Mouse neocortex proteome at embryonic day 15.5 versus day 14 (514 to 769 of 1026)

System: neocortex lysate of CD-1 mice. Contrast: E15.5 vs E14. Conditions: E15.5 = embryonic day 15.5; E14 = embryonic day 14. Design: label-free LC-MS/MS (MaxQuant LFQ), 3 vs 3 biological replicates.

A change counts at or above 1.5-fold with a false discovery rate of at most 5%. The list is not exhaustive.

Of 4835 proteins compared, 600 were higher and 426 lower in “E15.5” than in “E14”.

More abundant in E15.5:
Dop1b [Q3UHQ6]: 2.1×, 3/3 agree
Slc9a6 [A1L3P4]: 2.1×, 3/3 agree
Nell2 [Q61220]: 2.1×, 3/3 agree
Atp6v0a1 [Q9Z1G4]: 2.1×, 3/3 agree
Dpysl3 [Q62188]: 2.1×, 3/3 agree
Sun2 [Q8BJS4]: 2.1×, 3/3 agree
Hars2 [Q99KK9]: 2.1×, 3/3 agree
Tmod2 [Q9JKK7]: 2.1×, 3/3 agree
Exoc3 [Q6KAR6]: 2.1×, 3/3 agree
Praf2 [Q9JIG8]: 2.1×, 3/3 agree
Chd3 [B1AR17]: 2.1×, 3/3 agree
Get1 [Q8K0D7]: 2.1×, 3/3 agree
Vamp2 [P63044]: 2.1×, 3/3 agree
Mtcl3 [Q6NZL0]: 2×, 3/3 agree
Atp13a1 [Q9EPE9]: 2×, 3/3 agree
Ahsg [P29699]: 2×, 3/3 agree
Ncan [P55066]: 2×, 3/3 agree
Gpm6b [P35803]: 2×, 3/3 agree
Dpf1 [D3YY44]: 2×, 3/3 agree
Stt3a [P46978]: 2×, 3/3 agree
Nipsnap1 [O55125]: 2×, 3/3 agree
Gpsm1 [Q6IR34]: 2×, 3/3 agree
Crmp1 [Q6P1J1]: 2×, 3/3 agree
Cntn2 [Q61330]: 2×, 3/3 agree
Palm [Q9Z0P4]: 2×, 3/3 agree
Ncald [Q91X97]: 2×, 3/3 agree
Reln [Q60841]: 2×, 3/3 agree
Nrcam [A0A1W2P7Y9]: 2×, 3/3 agree
Cyth2 [P63034]: 2×, 3/3 agree
Srgap2 [Q91Z67]: 2×, 3/3 agree
Znrf2 [Q71FD5]: 2×, 3/3 agree
Slc25a12 [Q8BH59]: 2×, 3/3 agree
Cpd [O89001]: 2×, 3/3 agree
Gng2 [P63213]: 2×, 3/3 agree
Pip4k2b [Q80XI4]: 2×, 3/3 agree
Pacs1 [Q8K212]: 2×, 3/3 agree
Sarm1 [Q6PDS3]: 2×, 3/3 agree
Nup210 [Q9QY81]: 2×, 3/3 agree
Cracd [Q5PR69]: 2×, 3/3 agree
Myo18a [Q9JMH9]: 2×, 3/3 agree
Arhgef12 [Q8R4H2]: 2×, 3/3 agree
Atp1a3 [Q6PIC6]: 2×, 3/3 agree
Itsn1 [Q9Z0R4]: 2×, 3/3 agree
Madd [Q80U28]: 2×, 3/3 agree
Uchl1 [Q9R0P9]: 2×, 3/3 agree
Hsd17b12 [O70503]: 2×, 3/3 agree
Plxna2 [P70207]: 2×, 3/3 agree
Ccdc47 [Q9D024]: 2×, 3/3 agree
Stmn2 [P55821]: 2×, 3/3 agree
Plcb1 [Q9Z1B3]: 2×, 3/3 agree
Peli1 [Q8C669]: 2×, 3/3 agree
Atp2b1 [G5E829]: 2×, 3/3 agree
Eef1a2 [P62631]: 2×, 3/3 agree
Ppp6r2 [Q8R3Q2]: 2×, 3/3 agree
Calb2 [Q08331]: 2×, 3/3 agree
Gdap1 [O88741]: 2×, 3/3 agree
Derl1 [Q99J56]: 2×, 3/3 agree
Tbl2 [Q9R099]: 2×, 3/3 agree
Rufy3 [Q9D394]: 2×, 3/3 agree
Arl15 [Q8BGR6]: 2×, 3/3 agree
Kidins220 [A0A1Y7VME9]: 2×, 3/3 agree
Gas7 [Q60780]: 2×, 3/3 agree
Zc2hc1a [Q8BJH1]: 2×, 3/3 agree
Mapre2 [Q8R001]: 1.9×, 3/3 agree
Lrrc20 [Q8CI70]: 1.9×, 3/3 agree
Ndufa13 [Q9ERS2]: 1.9×, 3/3 agree
Samd14 [Q8K070]: 1.9×, 3/3 agree
Gna13 [P27601]: 1.9×, 3/3 agree
Dctn5 [Q9QZB9]: 1.9×, 3/3 agree
Acadsb [Q9DBL1]: 1.9×, 3/3 agree
Kifap3 [P70188]: 1.9×, 3/3 agree
Bcl11a [Q9QYE3]: 1.9×, 3/3 agree
Khdrbs3 [Q9R226]: 1.9×, 3/3 agree
Acot7 [Q91V12]: 1.9×, 3/3 agree
Wdr7 [Q920I9]: 1.9×, 3/3 agree
Mef2c [Q8CFN5]: 1.9×, 3/3 agree
Wasf1 [Q8R5H6]: 1.9×, 3/3 agree
Pgrmc1 [O55022]: 1.9×, 3/3 agree
Arhgef11 [Q68FM7]: 1.9×, 3/3 agree
Flot2 [Q60634]: 1.9×, 3/3 agree
Aida [Q8C4Q6]: 1.9×, 3/3 agree
Dnm1 [P39053]: 1.9×, 3/3 agree
Pik3ca [P42337]: 1.9×, 3/3 agree
Stx16 [Q8BVI5]: 1.9×, 3/3 agree
Dhx57 [Q6P5D3]: 1.9×, 3/3 agree
Mtpn [P62774]: 1.9×, 3/3 agree
Mycbp2 [Q7TPH6]: 1.9×, 3/3 agree
Galnt2 [Q6PB93]: 1.9×, 3/3 agree
Rdh11 [Q9QYF1]: 1.9×, 3/3 agree
2410002F23Rik [Q3TE80]: 1.9×, 3/3 agree
Ids [Q08890]: 1.9×, 3/3 agree
Cox6c [Q9CPQ1]: 1.9×, 3/3 agree
Cmip [Q9D486]: 1.9×, 3/3 agree
Rhot1 [Q8BG51]: 1.9×, 3/3 agree
Pde4dip [Q80YT7]: 1.9×, 3/3 agree
Slc27a4 [Q91VE0]: 1.9×, 3/3 agree
Atp5mf [P56135]: 1.9×, 3/3 agree
Stx12 [Q9ER00]: 1.9×, 3/3 agree
Rab12 [P35283]: 1.9×, 3/3 agree
Tpmt [O55060]: 1.9×, 3/3 agree
Snx16 [Q8C080]: 1.9×, 3/3 agree
Akap8l [Q9R0L7]: 1.9×, 3/3 agree
Tppp [Q7TQD2]: 1.9×, 2/2 agree
Fsd1 [Q7TPM6]: 1.9×, 3/3 agree
Gna11 [P21278]: 1.9×, 3/3 agree
Abcb7 [Q61102]: 1.9×, 3/3 agree
Pitpnc1 [Q8K4R4]: 1.9×, 3/3 agree
Clip2 [Q9Z0H8]: 1.9×, 3/3 agree
Camk1d [Q8BW96]: 1.9×, 3/3 agree
Gdpgp1 [Q3TLS3]: 1.9×, 3/3 agree
Tceal5 [Q8CCT4]: 1.9×, 3/3 agree
Jmy [Q9QXM1]: 1.9×, 3/3 agree
Ssr4 [Q62186]: 1.9×, 2/2 agree
Ergic1 [Q9DC16]: 1.9×, 3/3 agree
Zfp57 [Q8C6P8]: 1.9×, 3/3 agree
Spryd7 [Q3TFQ1]: 1.8×, 2/2 agree
Nudt16 [Q6P3D0]: 1.8×, 3/3 agree
Uqcrq [Q9CQ69]: 1.8×, 3/3 agree
Prdx5 [P99029]: 1.8×, 3/3 agree
Sacm1l [Q9EP69]: 1.8×, 3/3 agree
Pgap1 [Q3UUQ7]: 1.8×, 3/3 agree
Bhlhe22/Bhlhe23 [Q8C6A8]: 1.8×, 3/3 agree
Atp5f1e [P56382]: 1.8×, 3/3 agree
Fabp7 [P51880]: 1.8×, 3/3 agree
Shank2 [D3Z5K8]: 1.8×, 3/3 agree
Pgm2l1 [Q8CAA7]: 1.8×, 3/3 agree
Cirbp [P60824]: 1.8×, 3/3 agree
Ppp3ca [P63328]: 1.8×, 3/3 agree

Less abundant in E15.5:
Pofut1 [Q91ZW2]: 1.7×, 3/3 agree
Wdr6 [Q99ME2]: 1.7×, 3/3 agree
Apoe [P08226]: 1.7×, 3/3 agree
Dnajc7 [Q9QYI3]: 1.7×, 3/3 agree
Rfc5 [Q9D0F6]: 1.7×, 3/3 agree
Rpl30 [P62889]: 1.7×, 3/3 agree
Ubr7 [Q8BU04]: 1.7×, 3/3 agree
Esf1 [Q3V1V3]: 1.7×, 3/3 agree
Asns [Q61024]: 1.7×, 3/3 agree
Mak16 [Q8BGS0]: 1.7×, 3/3 agree
Igf2r [Q07113]: 1.7×, 3/3 agree
Calu [O35887]: 1.7×, 3/3 agree
Nt5dc2 [A0A2I3BR81]: 1.7×, 3/3 agree
Apoa4 [P06728]: 1.7×, 3/3 agree
Nup155 [Q99P88]: 1.7×, 3/3 agree
Trip13 [Q3UA06]: 1.7×, 3/3 agree
Slfn9 [B1ARD6]: 1.7×, 3/3 agree
Tfg [Q9Z1A1]: 1.7×, 3/3 agree
Rrp12 [Q6P5B0]: 1.7×, 3/3 agree
Pclaf [Q9CQX4]: 1.7×, 3/3 agree
Fen1 [P39749]: 1.7×, 3/3 agree
Pcm1 [Q9R0L6]: 1.7×, 3/3 agree
Nvl [Q9DBY8]: 1.7×, 3/3 agree
Txndc5 [Q91W90]: 1.7×, 3/3 agree
Rpl8 [P62918]: 1.7×, 3/3 agree
Trmt1l [A2RSY6]: 1.7×, 3/3 agree
Idi1 [P58044]: 1.7×, 3/3 agree
Rpl3 [P27659]: 1.7×, 3/3 agree
Rpl10/Rpl10l [Q6ZWV3]: 1.7×, 3/3 agree
Ppp4r2 [Q0VGB7]: 1.7×, 3/3 agree
Zw10 [O54692]: 1.7×, 3/3 agree
Rbm25 [B2RY56]: 1.7×, 3/3 agree
Gtf3c2 [D3Z7I0]: 1.7×, 3/3 agree
Ctps1 [P70698]: 1.7×, 3/3 agree
Slc12a2 [P55012]: 1.7×, 3/3 agree
Tf [Q921I1]: 1.7×, 3/3 agree
Rps6 [P62754]: 1.7×, 3/3 agree
Orc3 [Q9JK30]: 1.7×, 3/3 agree
Ssna1 [Q9JJ94]: 1.7×, 3/3 agree
Rpl38 [Q9JJI8]: 1.7×, 3/3 agree
Igf2bp3 [Q9CPN8]: 1.7×, 3/3 agree
Qars1 [Q8BML9]: 1.7×, 3/3 agree
Impdh2 [P24547]: 1.7×, 3/3 agree
Rpl4 [Q9D8E6]: 1.7×, 3/3 agree
Fam98a [Q3TJZ6]: 1.7×, 3/3 agree
Rangap1 [P46061]: 1.7×, 3/3 agree
Cc2d1b [Q8BRN9]: 1.7×, 2/2 agree
Pds5a [Q6A026]: 1.7×, 3/3 agree
Gnl3 [Q8CI11]: 1.7×, 3/3 agree
Rpl18a [P62717]: 1.7×, 3/3 agree
Ppp2r1b [Q7TNP2]: 1.7×, 3/3 agree
Nasp [Q99MD9]: 1.7×, 3/3 agree
Nek9 [Q8K1R7]: 1.7×, 3/3 agree
Nudc [O35685]: 1.7×, 3/3 agree
Dera [Q91YP3]: 1.7×, 3/3 agree
Orc4 [O88708]: 1.7×, 3/3 agree
Nes [Q6P5H2]: 1.7×, 3/3 agree
Zmym2 [Q9CU65]: 1.7×, 3/3 agree
Ppat [Q8CIH9]: 1.7×, 3/3 agree
Spata13 [E9Q3I3]: 1.7×, 3/3 agree
Septin9 [Q80UG5]: 1.7×, 3/3 agree
Umps [P13439]: 1.7×, 3/3 agree
Fv1 [P70213]: 1.7×, 3/3 agree
Cpne3 [Q8BT60]: 1.6×, 3/3 agree
Tbl1x [Q9QXE7]: 1.6×, 3/3 agree
Chtop [Q9CY57]: 1.6×, 3/3 agree
Mrfap1 [Q9CQL7]: 1.6×, 2/2 agree
Trmt2a [Q8BNV1]: 1.6×, 3/3 agree
Eif3m [Q99JX4]: 1.6×, 3/3 agree
Acsf2 [Q8VCW8]: 1.6×, 3/3 agree
Ndrg2 [Q9QYG0]: 1.6×, 3/3 agree
Tnfaip8 [Q921Z5]: 1.6×, 3/3 agree
Nop2 [Q922K7]: 1.6×, 3/3 agree
Lcp1 [Q61233]: 1.6×, 3/3 agree
Gfpt1 [P47856]: 1.6×, 3/3 agree
Hirip3 [Q8BLH7]: 1.6×, 2/2 agree
Sparc [P07214]: 1.6×, 3/3 agree
Chlsn [Q9CXL3]: 1.6×, 3/3 agree
Tomm34 [Q9CYG7]: 1.6×, 3/3 agree
Epb41l2 [O70318]: 1.6×, 3/3 agree
Itga6 [Q61739]: 1.6×, 3/3 agree
Actn1 [Q7TPR4]: 1.6×, 3/3 agree
Nanp [Q9CPT3]: 1.6×, 3/3 agree
Rpl37a [P61514]: 1.6×, 3/3 agree
Sumo1 [P63166]: 1.6×, 3/3 agree
Cep131 [Q62036]: 1.6×, 3/3 agree
Rbpj [P31266]: 1.6×, 3/3 agree
Dicer1 [Q8R418]: 1.6×, 3/3 agree
Rbx1 [P62878]: 1.6×, 3/3 agree
Eif5a [P63242]: 1.6×, 3/3 agree
Gyg1 [Q9R062]: 1.6×, 3/3 agree
Mcam [Q8R2Y2]: 1.6×, 3/3 agree
Abcf1 [Q6P542]: 1.6×, 3/3 agree
Cstf1 [Q99LC2]: 1.6×, 3/3 agree
Msh2 [P43247]: 1.6×, 3/3 agree
Mrto4 [Q9D0I8]: 1.6×, 3/3 agree
Septin2 [P42208]: 1.6×, 3/3 agree
Pola2 [P33611]: 1.6×, 3/3 agree
Rps11 [P62281]: 1.6×, 3/3 agree
Pfkl [P12382]: 1.6×, 3/3 agree
Phactr4 [Q501J7]: 1.6×, 3/3 agree
Gar1 [Q9CY66]: 1.6×, 3/3 agree
Psmg3 [Q9CZH3]: 1.6×, 3/3 agree
Rpl23a [P62751]: 1.6×, 3/3 agree
Ccdc25 [Q78PG9]: 1.6×, 3/3 agree
Mtap [Q9CQ65]: 1.6×, 3/3 agree
Ufl1 [Q8CCJ3]: 1.6×, 3/3 agree
Skic3 [F8VPK0]: 1.6×, 3/3 agree
Ndn [P25233]: 1.6×, 3/3 agree
Usp28 [Q5I043]: 1.6×, 2/2 agree
Uncharacterized protein FLJ45252 homolog (Q6PIU9): 1.6×, 3/3 agree
Nrbp1 [D3YUV1]: 1.6×, 3/3 agree
Dnph1 [Q80VJ3]: 1.6×, 3/3 agree
Trap1 [Q9CQN1]: 1.6×, 3/3 agree
Csrp1 [P97315]: 1.6×, 3/3 agree
Pus10 [Q9D3U0]: 1.6×, 3/3 agree
Plod1 [Q9R0E2]: 1.6×, 2/2 agree
A430005L14Rik [Q80WR5]: 1.6×, 2/2 agree
Wdr75 [Q3U821]: 1.6×, 3/3 agree
Dcaf8 [Q8N7N5]: 1.6×, 3/3 agree
Hsd17b4 [P51660]: 1.6×, 3/3 agree
Tfrc [Q62351]: 1.6×, 3/3 agree
Ilk [O55222]: 1.6×, 3/3 agree
Utp15 [Q8C7V3]: 1.6×, 3/3 agree
Adrm1 [Q9JKV1]: 1.6×, 3/3 agree
Ncor2 [Q9WU42]: 1.6×, 3/3 agree
Csad [Q9DBE0]: 1.6×, 3/3 agree
Parva [Q9EPC1]: 1.6×, 3/3 agree